== Gallus gallus FIP1L1 (FIP1-like 1 protein) [A0A1D5PZ61] ==

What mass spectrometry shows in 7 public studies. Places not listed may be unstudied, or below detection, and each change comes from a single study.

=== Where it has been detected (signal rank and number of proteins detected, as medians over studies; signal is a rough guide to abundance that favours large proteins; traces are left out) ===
chondrogenic micromass culture; no. 470 of 5900 (1 study)
bursa of Fabricius (Gallus gallus with Reticuloendotheliosis virus); no. 1300 of 5600 (1 study)
DT40 cells; no. 1500 of 5100 (2 studies, 1300 to 1700)
midbrain; no. 2100 of 5800 (1 study)

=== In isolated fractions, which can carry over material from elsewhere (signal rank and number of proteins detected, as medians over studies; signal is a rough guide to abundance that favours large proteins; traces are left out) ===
DT40 cells, chromatin; no. 590 of 4200 (1 study)

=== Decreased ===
chondrogenic micromass cultures from chicken embryonic limb bud chondroprogenitor cells | day 6 vs day 1 of chondrogenic culture | 2× (n=3)

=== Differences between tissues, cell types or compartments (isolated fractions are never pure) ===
Gallus gallus embryo cells | migrasomes (collagen) vs cell body | 3.5× lower (n=3)
Gallus gallus embryo cells | migrasomes (trypsin) vs cell body | 3.3× lower (n=2)

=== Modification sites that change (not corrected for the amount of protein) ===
S505 phosphorylation (E1BWP4): chicken embryos (blastoderm) | 4 h incubation at 37.8 °C vs diapause | 1.6× higher (n=3)
T242 phosphorylation (E1BWP4): chicken embryos (blastoderm) | cold storage at 16 °C for 1 day vs fresh | 1.6× lower (n=3)
T242 phosphorylation (E1BWP4): chicken embryos (blastoderm) | diapause (cold storage at 16 °C for about a week) vs fresh | 1.6× lower (n=3)
T242 phosphorylation (E1BWP4): chicken embryos (blastoderm) | 4 h incubation at 37.8 °C vs diapause | 1.8× higher (n=3)